Chlorocebus sabaeus A0A0D9S965, Prothymosin alpha

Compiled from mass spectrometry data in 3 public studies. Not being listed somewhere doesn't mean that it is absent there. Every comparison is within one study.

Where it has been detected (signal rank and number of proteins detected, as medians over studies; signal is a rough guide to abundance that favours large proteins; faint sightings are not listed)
- COS-7 cells: rank 410 of 7900 (1 study)
- Vero E6 cells (Chlorocebus sabaeus with Severe acute respiratory syndrome coronavirus 2): rank 960 of 4300 (2 studies, 900 to 1000)
- Vero E6 cells: rank 1700 of 4000 (1 study)